== Pseudomonas putida L-ornithine 5-monooxygenase (pvdA) ==

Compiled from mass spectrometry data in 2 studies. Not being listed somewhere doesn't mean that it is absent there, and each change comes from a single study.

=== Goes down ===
- Pseudomonas putida KT2440 cells in early exponential growth; 30 mM NaF vs no NaF in PP_3125 deletion: 1.7x (n=3)
- Pseudomonas putida KT2440 cells in early exponential growth; 0.2 mM NaF vs no NaF in crcB deletion: 1.9x (n=3)

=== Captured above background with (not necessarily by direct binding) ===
- Pseudomonas putida KT2440 cells labeled in situ and enriched on streptavidin; PQQ2 probe vs native PQQ: 2.1x (n=4)
- Pseudomonas putida KT2440 cells labeled in situ and enriched on streptavidin; PQQ8 probe vs native PQQ: 2.7x (n=4)